# Protein abundance in synapsin-reporter-positive neurons sorted from day-40 human brain organoids (rows 1–479 of 5754)

Telencephalic organoids were grown from an H9 embryonic stem cell line in which dTomato is driven by the human synapsin-1 promoter, marking neurons, and EGFP reports SOX2 expression in progenitors. At day 40 organoids were dissociated and dTomato-positive, EGFP-negative cells were isolated by flow sorting for multiplexed proteomics.

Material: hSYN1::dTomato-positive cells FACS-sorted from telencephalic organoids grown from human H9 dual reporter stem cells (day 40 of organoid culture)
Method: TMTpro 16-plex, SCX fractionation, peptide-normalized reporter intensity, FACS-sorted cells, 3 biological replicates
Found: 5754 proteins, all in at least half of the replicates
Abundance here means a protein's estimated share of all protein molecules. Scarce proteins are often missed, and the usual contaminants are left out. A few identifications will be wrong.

rank	gene_name	protein	share (ppm)
1	PTMA	Prothymosin alpha	9900
2	HNRNPA2B1	Heterogeneous nuclear ribonucleoproteins A2/B1	5900
3	GAPDH	Glyceraldehyde-3-phosphate dehydrogenase	5200
4	H1-5	Histone H1.5	5000
5	HMGB1	High mobility group protein B1	4900
6	PPIA	Peptidyl-prolyl cis-trans isomerase A	4900
7	CFL1	Cofilin-1	4200
8	PTMS	Parathymosin	4100
9	UCHL1	Ubiquitin carboxyl-terminal hydrolase isozyme L1	4000
10	STMN1	Stathmin	3800
11	TMSB10	Thymosin beta-10	3600
12	TMSB4X	Thymosin beta-4	3400
13	NPM1	Nucleophosmin	3200
14	BASP1	Brain acid soluble protein 1	3100
15	HMGB3	High mobility group protein B3	2900
16	MIF	Macrophage migration inhibitory factor	2700
17	YWHAZ	14-3-3 protein zeta/delta	2700
18	HNRNPA3	Heterogeneous nuclear ribonucleoprotein A3	2600
19	NONO	Non-POU domain-containing octamer-binding protein	2600
20	ENO1	Alpha-enolase	2600
21	LMNB1	Lamin-B1	2500
22	CRABP1	Cellular retinoic acid-binding protein 1	2500
23	HNRNPD	Heterogeneous nuclear ribonucleoprotein D0	2500
24	SRSF3	Serine/arginine-rich splicing factor 3	2400
25	H1-10	Histone H1.10	2300
26	CKB	Creatine kinase B-type	2300
27	PEBP1	Phosphatidylethanolamine-binding protein 1	2200
28	SUB1	Activated RNA polymerase II transcriptional coactivator p15	2200
29	HNRNPU	Heterogeneous nuclear ribonucleoprotein U	2200
30	HNRNPL	Heterogeneous nuclear ribonucleoprotein L	2100
31	PRDX2	Peroxiredoxin-2	2100
32	HMGA2	High mobility group protein HMGI-C	2000
33	EEF1A1	Elongation factor 1-alpha 1	2000
34	ERH	Enhancer of rudimentary homolog	2000
35	PFN1	Profilin-1	2000
36	DBI	Acyl-CoA-binding protein	2000
37	HSP90AA1	Heat shock protein HSP 90-alpha	2000
38	SNRPD3	Small nuclear ribonucleoprotein Sm D3	2000
39	HNRNPA0	Heterogeneous nuclear ribonucleoprotein A0	1900
40	H1-2	Histone H1.2	1900
41	TPI1	Triosephosphate isomerase	1900
42	YWHAQ	14-3-3 protein theta	1900
43	SH3BGRL3	SH3 domain-binding glutamic acid-rich-like protein 3	1900
44	HSPA8	Heat shock cognate 71 kDa protein	1900
45	H1-0	Histone H1.0	1900
46	GAP43	Neuromodulin	1800
47	HMGN2	Non-histone chromosomal protein HMG-17	1800
48	SFPQ	Splicing factor, proline- and glutamine-rich	1800
49	MARCKS	Myristoylated alanine-rich C-kinase substrate	1800
50	SRP9	Signal recognition particle 9 kDa protein	1700
51	RPLP2	Large ribosomal subunit protein P2	1700
52	H1-4	Histone H1.4	1700
53	TRIM28	Transcription intermediary factor 1-beta	1700
54	JPT1	Jupiter microtubule associated homolog 1	1700
55	DCX	Neuronal migration protein doublecortin	1700
56	GSTP1	Glutathione S-transferase P	1600
57	LDHB	L-lactate dehydrogenase B chain	1600
58	HSPE1	10 kDa heat shock protein, mitochondrial	1600
59	RPL36	Large ribosomal subunit protein eL36	1600
60	MACROH2A1	Core histone macro-H2A.1	1600
61	SRP14	Signal recognition particle 14 kDa protein	1600
62	TUBB3	Tubulin beta-3 chain	1500
63	PGK1	Phosphoglycerate kinase 1	1500
64	XRCC6	X-ray repair cross-complementing protein 6	1500
65	BANF1	Barrier-to-autointegration factor	1500
66	TMSB15A	Thymosin beta-15A	1500
67	HMGN1	Non-histone chromosomal protein HMG-14	1500
68	VDAC2	Non-selective voltage-gated ion channel VDAC2	1500
69	HDGF	Hepatoma-derived growth factor	1500
70	VDAC1	Non-selective voltage-gated ion channel VDAC1	1500
71	PPIB	Peptidyl-prolyl cis-trans isomerase B	1500
72	HNRNPM	Heterogeneous nuclear ribonucleoprotein M	1500
73	RPL29	Large ribosomal subunit protein eL29	1500
74	DPYSL3	Dihydropyrimidinase-related protein 3	1400
75	RPS17	Small ribosomal subunit protein eS17	1400
76	CRIP2	Cysteine-rich protein 2	1400
77	NCL	Nucleolin	1400
78	RPL7A	Large ribosomal subunit protein eL8	1400
79	PRDX1	Peroxiredoxin-1	1400
80	RPL4	Large ribosomal subunit protein uL4	1400
81	PFN2	Profilin-2	1400
82	DPYSL2	Dihydropyrimidinase-related protein 2	1400
83	FABP5	Fatty acid-binding protein 5	1400
84	TXN	Thioredoxin	1400
85	PARK7	Parkinson disease protein 7	1300
86	GDI1	Rab GDP dissociation inhibitor alpha	1300
87	RPL10	Large ribosomal subunit protein uL16	1300
88	TMA7	Translation machinery-associated protein 7	1300
89	ILF3	Interleukin enhancer-binding factor 3	1300
90	RPS8	Small ribosomal subunit protein eS8	1300
91	CYCS	Cytochrome c	1300
92	CBX5	Chromobox protein homolog 5	1300
93	MDH2	Malate dehydrogenase, mitochondrial	1300
94	HNRNPA1	Heterogeneous nuclear ribonucleoprotein A1	1300
95	DPYSL5	Dihydropyrimidinase-related protein 5	1300
96	RPS14	Small ribosomal subunit protein uS11	1300
97	RPS12	Small ribosomal subunit protein eS12	1300
98	YWHAH	14-3-3 protein eta	1300
99	VIM	Vimentin	1300
100	RPL5	Large ribosomal subunit protein uL18	1200
101	XRCC5	X-ray repair cross-complementing protein 5	1200
102	FABP7	Fatty acid-binding protein, brain	1200
103	TBCA	Tubulin-specific chaperone A	1200
104	HMGA1	High mobility group protein HMG-I/HMG-Y	1200
105	RPS18	Small ribosomal subunit protein uS13	1200
106	RPL23A	Large ribosomal subunit protein uL23	1200
107	HNRNPC	Heterogeneous nuclear ribonucleoproteins C1/C2	1200
108	HSPA5	Endoplasmic reticulum chaperone BiP	1200
109	RANBP1	Ran-specific GTPase-activating protein	1200
110	SOD1	Superoxide dismutase [Cu-Zn]	1200
111	PDIA3	Protein disulfide-isomerase A3	1200
112	PKM	Pyruvate kinase PKM	1200
113	MAP1B	Microtubule-associated protein 1B	1200
114	HSP90AB1	Heat shock protein HSP 90-beta	1200
115	UBA1	Ubiquitin-like modifier-activating enzyme 1	1200
116	RPL35A	Large ribosomal subunit protein eL33	1200
117	CRMP1	Dihydropyrimidinase-related protein 1	1200
118	HMGB2	High mobility group protein B2	1200
119	IGF2BP1	Insulin-like growth factor 2 mRNA-binding protein 1	1200
120	ATP5F1A	ATP synthase F(1) complex subunit alpha, mitochondrial	1200
121	ATP5F1B	ATP synthase F(1) complex subunit beta, mitochondrial	1200
122	RPS3A	Small ribosomal subunit protein eS1	1200
123	TALDO1	Transaldolase	1200
124	RPS19	Small ribosomal subunit protein eS19	1100
125	SMAP	Small acidic protein	1100
126	PGRMC1	Membrane-associated progesterone receptor component 1	1100
127	MATR3	Matrin-3	1100
128	SNRPE	Small nuclear ribonucleoprotein E	1100
129	RPL7	Large ribosomal subunit protein uL30	1100
130	UBE2I	SUMO-conjugating enzyme UBC9	1100
131	RPL37A	Large ribosomal subunit protein eL43	1100
132	MTPN	Myotrophin	1100
133	VAPA	Vesicle-associated membrane protein-associated protein A	1100
134	TKT	Transketolase	1100
135	SARNP	SAP domain-containing ribonucleoprotein	1100
136	PTGES3	Prostaglandin E synthase 3	1100
137	FUS	RNA-binding protein FUS	1100
138	GNG2	Guanine nucleotide-binding protein G(I)/G(S)/G(O) subunit gamma-2	1100
139	HSPD1	60 kDa heat shock protein, mitochondrial	1100
140	EEF2	Elongation factor 2	1100
141	MARCKSL1	MARCKS-related protein	1100
142	SRSF7	Serine/arginine-rich splicing factor 7	1100
143	YBX1	Y-box-binding protein 1	1100
144	H3-7	Histone H3-7	1100
145	ALDOA	Fructose-bisphosphate aldolase A	1100
146	MDH1	Malate dehydrogenase, cytoplasmic	1100
147	APEX1	DNA repair nuclease/redox regulator APEX1	1100
148	RPL17	Large ribosomal subunit protein uL22	1100
149	PRDX5	Peroxiredoxin-5, mitochondrial	1100
150	RPS15A	Small ribosomal subunit protein uS8	1100
151	ARHGDIA	Rho GDP-dissociation inhibitor 1	1100
152	MACROH2A2	Core histone macro-H2A.2	1000
153	NEDD8	Ubiquitin-like protein NEDD8	1000
154	ANP32A	Acidic leucine-rich nuclear phosphoprotein 32 family member A	1000
155	RPL10A	Large ribosomal subunit protein uL1	1000
156	DBN1	Drebrin	1000
157	VDAC3	Non-selective voltage-gated ion channel VDAC3	1000
158	RPL31	Large ribosomal subunit protein eL31	1000
159	MAP2	Microtubule-associated protein 2	1000
160	RPS13	Small ribosomal subunit protein uS15	1000
161	RPL34	Large ribosomal subunit protein eL34	990
162	LMNB2	Lamin-B2	990
163	ST13	Hsc70-interacting protein	980
164	HP1BP3	Heterochromatin protein 1-binding protein 3	980
165	H2AC21	Histone H2A type 2-B	980
166	ATP5IF1	ATPase inhibitor, mitochondrial	970
167	RPS10	Small ribosomal subunit protein eS10	960
168	FUBP1	Far upstream element-binding protein 1	960
169	CLTA	Clathrin light chain A	960
170	RPL35	Large ribosomal subunit protein uL29	950
171	RPS21	Small ribosomal subunit protein eS21	950
172	RPL13	Large ribosomal subunit protein eL13	950
173	UQCRB	Cytochrome b-c1 complex subunit 7	950
174	ENO2	Gamma-enolase	940
175	PAFAH1B3	Platelet-activating factor acetylhydrolase IB subunit alpha1	940
176	HNRNPDL	Heterogeneous nuclear ribonucleoprotein D-like	940
177	RPL30	Large ribosomal subunit protein eL30	940
178	CBX3	Chromobox protein homolog 3	930
179	RPL27A	Large ribosomal subunit protein uL15	930
180	CIRBP	Cold-inducible RNA-binding protein	930
181	HDGFL3	Hepatoma-derived growth factor-related protein 3	920
182	RPS20	Small ribosomal subunit protein uS10	920
183	ATP5MK	ATP synthase F(0) complex subunit k, mitochondrial	910
184	CANX	Calnexin	910
185	DDX17	Probable ATP-dependent RNA helicase DDX17	910
186	ATP5F1C	ATP synthase F(1) complex subunit gamma, mitochondrial	910
187	OCIAD2	OCIA domain-containing protein 2	900
188	CCT8	T-complex protein 1 subunit theta	900
189	U2AF2	Splicing factor U2AF 65 kDa subunit	900
190	FSCN1	Fascin	890
191	SNRNP70	U1 small nuclear ribonucleoprotein 70 kDa	880
192	HNRNPH1	Heterogeneous nuclear ribonucleoprotein H	880
193	HSP90B1	Endoplasmin	880
194	RPS9	Small ribosomal subunit protein uS4	870
195	PDAP1	28 kDa heat- and acid-stable phosphoprotein	870
196	RPS3	Small ribosomal subunit protein uS3	860
197	CENPV	Centromere protein V	860
198	SNRPA1	U2 small nuclear ribonucleoprotein A'	860
199	RPL18	Large ribosomal subunit protein eL18	860
200	FKBP1A	Peptidyl-prolyl cis-trans isomerase FKBP1A	860
201	TAGLN3	Transgelin-3	860
202	PSIP1	PC4 and SFRS1-interacting protein	860
203	RBP1	Retinol-binding protein 1	860
204	RBM3	RNA-binding protein 3	860
205	RPL14	Large ribosomal subunit protein eL14	850
206	FKBP3	Peptidyl-prolyl cis-trans isomerase FKBP3	850
207	CALR	Calreticulin	850
208	ATP5ME	ATP synthase F(0) complex subunit e, mitochondrial	850
209	PGD	6-phosphogluconate dehydrogenase, decarboxylating	850
210	CCT5	T-complex protein 1 subunit epsilon	840
211	SEPTIN3	Neuronal-specific septin-3	840
212	RACK1	Small ribosomal subunit protein RACK1	830
213	SSB	Lupus La protein	830
214	0000001	dTomato	830
215	RPL38	Large ribosomal subunit protein eL38	820
216	MYEF2	Myelin expression factor 2	820
217	RPL28	Large ribosomal subunit protein eL28	820
218	TARDBP	TAR DNA-binding protein 43	820
219	ADH5	Alcohol dehydrogenase class-3	820
220	RPLP0	Large ribosomal subunit protein uL10	820
221	PSMA3	Proteasome subunit alpha type-3	820
222	HSPA9	Stress-70 protein, mitochondrial	820
223	GPI	Glucose-6-phosphate isomerase	810
224	IDH2	Isocitrate dehydrogenase [NADP], mitochondrial	810
225	H1-3	Histone H1.3	810
226	RPL13A	Large ribosomal subunit protein uL13	810
227	HNRNPUL2	Heterogeneous nuclear ribonucleoprotein U-like protein 2	810
228	SNRPA	U1 small nuclear ribonucleoprotein A	800
229	HNRNPR	Heterogeneous nuclear ribonucleoprotein R	800
230	CCT3	T-complex protein 1 subunit gamma	790
231	DSTN	Destrin	790
232	HMGN4	High mobility group nucleosome-binding domain-containing protein 4	790
233	MAPK1IP1L	MAPK-interacting and spindle-stabilizing protein-like	790
234	RTRAF	RNA transcription, translation and transport factor protein	780
235	HNRNPH3	Heterogeneous nuclear ribonucleoprotein H3	780
236	CSTB	Cystatin-B	780
237	ELOB	Elongin-B	780
238	SET	Protein SET	780
239	SKP1	S-phase kinase-associated protein 1	780
240	PGAM1	Phosphoglycerate mutase 1	770
241	SAE1	SUMO-activating enzyme subunit 1	770
242	KHDRBS1	KH domain-containing, RNA-binding, signal transduction-associated protein 1	770
243	DDX5	Probable ATP-dependent RNA helicase DDX5	770
244	STIP1	Stress-induced-phosphoprotein 1	760
245	GOT2	Aspartate aminotransferase, mitochondrial	760
246	RPL21	Large ribosomal subunit protein eL21	760
247	CCT4	T-complex protein 1 subunit delta	760
248	CACYBP	Calcyclin-binding protein	760
249	RPL18A	Large ribosomal subunit protein eL20	750
250	RBMX	RNA-binding motif protein, X chromosome	750
251	RPSA	Small ribosomal subunit protein uS2	750
252	PSAP	Prosaposin	750
253	HNRNPAB	Heterogeneous nuclear ribonucleoprotein A/B	740
254	PA2G4	Proliferation-associated protein 2G4	740
255	ATP5MG	ATP synthase F(0) complex subunit g, mitochondrial	740
256	ACOT7	Cytosolic acyl coenzyme A thioester hydrolase	740
257	PSPC1	Paraspeckle component 1	740
258	RPL6	Large ribosomal subunit protein eL6	740
259	SLC25A3	Solute carrier family 25 member 3	740
260	MANF	Mesencephalic astrocyte-derived neurotrophic factor	740
261	SRSF4	Serine/arginine-rich splicing factor 4	730
262	RTCB	RNA-splicing ligase RtcB homolog	730
263	IDH1	Isocitrate dehydrogenase [NADP] cytoplasmic	730
264	LDHA	L-lactate dehydrogenase A chain	720
265	KHSRP	Far upstream element-binding protein 2	720
266	CCT2	T-complex protein 1 subunit beta	720
267	DEK	Protein DEK	720
268	DDAH2	Putative hydrolase DDAH2	710
269	HSPA1A	Heat shock 70 kDa protein 1A	710
270	EDF1	Endothelial differentiation-related factor 1	710
271	TPT1	Translationally-controlled tumor protein	710
272	AK1	Adenylate kinase isoenzyme 1	710
273	TMEM35A	Novel acetylcholine receptor chaperone	700
274	PSMB2	Proteasome subunit beta type-2	700
275	RALY	RNA-binding protein Raly	700
276	ATOX1	Copper transport protein ATOX1	700
277	ELAVL1	ELAV-like protein 1	700
278	ATP5F1E	ATP synthase F(1) complex subunit epsilon, mitochondrial	700
279	NUCKS1	Nuclear ubiquitous casein and cyclin-dependent kinase substrate 1	690
280	DHX9	ATP-dependent RNA helicase A	690
281	RPL9	Large ribosomal subunit protein uL6	690
282	CCT6A	T-complex protein 1 subunit zeta	680
283	RPS2	Small ribosomal subunit protein uS5	680
284	HSPA4	Heat shock 70 kDa protein 4	680
285	CS	Citrate synthase, mitochondrial	670
286	PRKCSH	Glucosidase 2 subunit beta	670
287	INA	Alpha-internexin	670
288	BCAP31	B-cell receptor-associated protein 31	670
289	RAB7A	Ras-related protein Rab-7a	660
290	HMGCS1	Hydroxymethylglutaryl-CoA synthase, cytoplasmic	660
291	PSMA5	Proteasome subunit alpha type-5	660
292	DYNLRB1	Dynein light chain roadblock-type 1	660
293	CORO1C	Coronin-1C	660
294	TBCB	Tubulin-folding cofactor B	660
295	PSMA1	Proteasome subunit alpha type-1	650
296	P4HB	Protein disulfide-isomerase	650
297	PPIL1	Peptidyl-prolyl cis-trans isomerase-like 1	650
298	MAP1LC3B	Microtubule-associated protein 1 light chain 3 beta	650
299	NIPSNAP1	Protein NipSnap homolog 1	650
300	CAPRIN1	Caprin-1	650
301	SRSF9	Serine/arginine-rich splicing factor 9	650
302	ATP5PO	ATP synthase peripheral stalk subunit OSCP, mitochondrial	640
303	SRSF5	Serine/arginine-rich splicing factor 5	640
304	RPL3	Large ribosomal subunit protein uL3	640
305	BTF3L4	Transcription factor BTF3 homolog 4	640
306	RBM14	RNA-binding protein 14	640
307	RTN4	Reticulon-4	640
308	COX17	Cytochrome c oxidase copper chaperone	640
309	PIN4	Peptidyl-prolyl cis-trans isomerase NIMA-interacting 4	640
310	PSMA7	Proteasome subunit alpha type-7	630
311	COX6C	Cytochrome c oxidase subunit 6C	630
312	SGTA	Small glutamine-rich tetratricopeptide repeat-containing protein alpha	630
313	RPS5	Small ribosomal subunit protein uS7	630
314	OTUB1	Ubiquitin thioesterase OTUB1	630
315	PARP1	Poly [ADP-ribose] polymerase 1	620
316	COX4I1	Cytochrome c oxidase subunit 4 isoform 1, mitochondrial	620
317	THRAP3	Thyroid hormone receptor-associated protein 3	620
318	FKBP4	Peptidyl-prolyl cis-trans isomerase FKBP4	620
319	PAFAH1B1	Platelet-activating factor acetylhydrolase IB subunit beta	610
320	PDIA6	Protein disulfide-isomerase A6	610
321	CALU	Calumenin	610
322	RUFY3	Protein RUFY3	600
323	PEA15	Astrocytic phosphoprotein PEA-15	600
324	BUB3	Mitotic checkpoint protein BUB3	600
325	PCNP	PEST proteolytic signal-containing nuclear protein	600
326	U2AF1	Splicing factor U2AF 35 kDa subunit	600
327	CTSD	Cathepsin D	600
328	CDKN1B	Cyclin-dependent kinase inhibitor 1B	590
329	EEF1A2	Elongation factor 1-alpha 2	590
330	RPL32	Large ribosomal subunit protein eL32	590
331	EEF1G	Elongation factor 1-gamma	590
332	PPA1	Inorganic pyrophosphatase	590
333	HMGN3	High mobility group nucleosome-binding domain-containing protein 3	590
334	RUVBL2	RuvB-like 2	590
335	ALYREF	THO complex subunit 4	590
336	PSMA6	Proteasome subunit alpha type-6	590
337	PRKAR2B	cAMP-dependent protein kinase type II-beta regulatory subunit	590
338	PSMD10	26S proteasome non-ATPase regulatory subunit 10	580
339	PCMT1	Protein-L-isoaspartate(D-aspartate) O-methyltransferase	580
340	TUFM	Elongation factor Tu, mitochondrial	580
341	TCP1	T-complex protein 1 subunit alpha	580
342	PSMB7	Proteasome subunit beta type-7	580
343	DDX6	Probable ATP-dependent RNA helicase DDX6	580
344	SNCA	Alpha-synuclein	580
345	SSRP1	FACT complex subunit SSRP1	580
346	SCRN1	Secernin-1	580
347	PSMA4	Proteasome subunit alpha type-4	580
348	LSM3	U6 snRNA-associated Sm-like protein LSm3	570
349	API5	Apoptosis inhibitor 5	570
350	TOMM6	Mitochondrial import receptor subunit TOM6 homolog	570
351	PHF5A	PHD finger-like domain-containing protein 5A	570
352	SYNCRIP	Heterogeneous nuclear ribonucleoprotein Q	570
353	SNU13	NHP2-like protein 1	570
354	RCN1	Reticulocalbin-1	570
355	GGH	Gamma-glutamyl hydrolase	560
356	BCLAF1	Bcl-2-associated transcription factor 1	560
357	UQCRH	Cytochrome b-c1 complex subunit 6, mitochondrial	560
358	HNRNPF	Heterogeneous nuclear ribonucleoprotein F	560
359	CLTB	Clathrin light chain B	560
360	DYNC1I2	Cytoplasmic dynein 1 intermediate chain 2	560
361	GLO1	Lactoylglutathione lyase	560
362	DDX1	ATP-dependent RNA helicase DDX1	560
363	CISD1	CDGSH iron-sulfur domain-containing protein 1	560
364	CYB5B	Cytochrome b5 type B	560
365	PSMB3	Proteasome subunit beta type-3	560
366	DAZAP1	DAZ-associated protein 1	550
367	GLOD4	Glyoxalase domain-containing protein 4	550
368	PHPT1	14 kDa phosphohistidine phosphatase	550
369	VTA1	Vacuolar protein sorting-associated protein VTA1 homolog	550
370	ACO2	Aconitate hydratase, mitochondrial	550
371	SERBP1	SERPINE1 mRNA-binding protein 1	550
372	ATP5PF	ATP synthase peripheral stalk subunit F6, mitochondrial	550
373	AHCY	Adenosylhomocysteinase	550
374	PRMT1	Protein arginine N-methyltransferase 1	550
375	SF3B2	Splicing factor 3B subunit 2	550
376	TRIR	Telomerase RNA component interacting RNase	540
377	RCN2	Reticulocalbin-2	540
378	DHX15	ATP-dependent RNA helicase DHX15	540
379	CCT7	T-complex protein 1 subunit eta	540
380	ATP5PB	ATP synthase peripheral stalk subunit b, mitochondrial	540
381	RPL22	Large ribosomal subunit protein eL22	540
382	PRDX3	Thioredoxin-dependent peroxide reductase, mitochondrial	540
383	RPL11	Large ribosomal subunit protein uL5	540
384	DYNC1LI1	Cytoplasmic dynein 1 light intermediate chain 1	540
385	SFXN1	Sideroflexin-1	540
386	SEPTIN7	Septin-7	540
387	UFM1	Ubiquitin-fold modifier 1	540
388	MAPRE1	Microtubule-associated protein RP/EB family member 1	540
389	RPL12	Large ribosomal subunit protein uL11	540
390	YWHAB	14-3-3 protein beta/alpha	530
391	NDUFA7	NADH dehydrogenase [ubiquinone] 1 alpha subcomplex subunit 7	530
392	VAPB	Vesicle-associated membrane protein-associated protein B/C	530
393	PSMC2	26S proteasome regulatory subunit 7	530
394	GRB2	Growth factor receptor-bound protein 2	530
395	MAPT	Microtubule-associated protein tau	530
396	UBA2	SUMO-activating enzyme subunit 2	530
397	SSBP1	Single-stranded DNA-binding protein, mitochondrial	530
398	MYDGF	Myeloid-derived growth factor	520
399	DPYSL4	Dihydropyrimidinase-related protein 4	520
400	UQCRC2	Cytochrome b-c1 complex subunit 2, mitochondrial	520
401	PSMD12	26S proteasome non-ATPase regulatory subunit 12	520
402	ACAT2	Acetyl-CoA acetyltransferase, cytosolic	520
403	ARPC2	Actin-related protein 2/3 complex subunit 2	520
404	NME1	Nucleoside diphosphate kinase A	520
405	AKR1B1	Aldo-keto reductase family 1 member B1	520
406	ZNF207	BUB3-interacting and GLEBS motif-containing protein ZNF207	520
407	LASP1	LIM and SH3 domain protein 1	520
408	AASDHPPT	L-aminoadipate-semialdehyde dehydrogenase-phosphopantetheinyl transferase	510
409	MYL6	Myosin light polypeptide 6	510
410	SARS1	Serine--tRNA ligase, cytoplasmic	510
411	CAPZB	F-actin-capping protein subunit beta	510
412	RUVBL1	RuvB-like 1	510
413	CFDP1	Craniofacial development protein 1	510
414	CSNK2A1	Casein kinase II subunit alpha	510
415	CMAS	N-acylneuraminate cytidylyltransferase	510
416	PSMD3	26S proteasome non-ATPase regulatory subunit 3	510
417	TXNDC17	Thioredoxin domain-containing protein 17	510
418	CWC15	Spliceosome-associated protein CWC15 homolog	510
419	DYNC1H1	Cytoplasmic dynein 1 heavy chain 1	500
420	AKR1A1	Aldo-keto reductase family 1 member A1	500
421	KIF5C	Kinesin heavy chain isoform 5C	500
422	UBL5	Ubiquitin-like protein 5	500
423	SF3A1	Splicing factor 3A subunit 1	500
424	CPLX2	Complexin-2	500
425	PSMD4	26S proteasome non-ATPase regulatory subunit 4	500
426	PSMB5	Proteasome subunit beta type-5	500
427	CKAP4	Cytoskeleton-associated protein 4	490
428	NUDC	Nuclear migration protein nudC	490
429	CAND1	Cullin-associated NEDD8-dissociated protein 1	490
430	DCTN2	Dynactin subunit 2	490
431	EIF4E	Eukaryotic translation initiation factor 4E	490
432	RAB11B	Ras-related protein Rab-11B	490
433	SF1	Splicing factor 1	490
434	CHCHD3	MICOS complex subunit MIC19	490
435	ANXA5	Annexin A5	490
436	GDAP1	Ganglioside-induced differentiation-associated protein 1	480
437	GDI2	Rab GDP dissociation inhibitor beta	480
438	LUC7L2	Putative RNA-binding protein Luc7-like 2	480
439	ACTR3	Actin-related protein 3	480
440	ERP29	Endoplasmic reticulum resident protein 29	480
441	TOP2B	DNA topoisomerase 2-beta	480
442	SPTAN1	Spectrin alpha chain, non-erythrocytic 1	480
443	PRDX6	Peroxiredoxin-6	480
444	PHB1	Prohibitin 1	480
445	ELAVL3	ELAV-like protein 3	470
446	PDIA4	Protein disulfide-isomerase A4	470
447	KLC1	Kinesin light chain 1	470
448	CRABP2	Cellular retinoic acid-binding protein 2	470
449	MYH10	Myosin-10	470
450	SEPTIN2	Septin-2	470
451	G3BP1	Ras GTPase-activating protein-binding protein 1	470
452	TFAM	Transcription factor A, mitochondrial	470
453	CLTC	Clathrin heavy chain 1	460
454	EIF4B	Eukaryotic translation initiation factor 4B	460
455	NDUFB10	NADH dehydrogenase [ubiquinone] 1 beta subcomplex subunit 10	460
456	PGLS	6-phosphogluconolactonase	460
457	CELF2	CUGBP Elav-like family member 2	460
458	SF3B5	Splicing factor 3B subunit 5	460
459	PRPF19	Pre-mRNA-processing factor 19	460
460	RAB14	Ras-related protein Rab-14	460
461	DYNC1LI2	Cytoplasmic dynein 1 light intermediate chain 2	460
462	TMED2	Transmembrane emp24 domain-containing protein 2	460
463	GLRX	Glutaredoxin-1	460
464	THYN1	Thymocyte nuclear protein 1	460
465	GANAB	Neutral alpha-glucosidase AB	460
466	EIF4A3	Eukaryotic initiation factor 4A-III	460
467	DLD	Dihydrolipoyl dehydrogenase, mitochondrial	460
468	PABPC1	Polyadenylate-binding protein 1	460
469	PSMC3	26S proteasome regulatory subunit 6A	460
470	NDUFA12	NADH dehydrogenase [ubiquinone] 1 alpha subcomplex subunit 12	460
471	RPN1	Dolichyl-diphosphooligosaccharide--protein glycosyltransferase subunit 1	460
472	FBL	rRNA 2'-O-methyltransferase fibrillarin	460
473	NDUFA8	NADH dehydrogenase [ubiquinone] 1 alpha subcomplex subunit 8	460
474	IMMT	MICOS complex subunit MIC60	460
475	CHTOP	Chromatin target of PRMT1 protein	460
476	PSMC5	26S proteasome regulatory subunit 8	450
477	EWSR1	RNA-binding protein EWS	450
478	NSFL1C	NSFL1 cofactor p47	450
479	PFDN6	Prefoldin subunit 6	450

Neuronal proteins such as UCHL1, stathmin, thymosin beta-10 and the growth-cone protein GAP43 rank among the most abundant, as expected for young, axon-extending neurons. HMGA2 is still readily detected, consistent with recently born cells.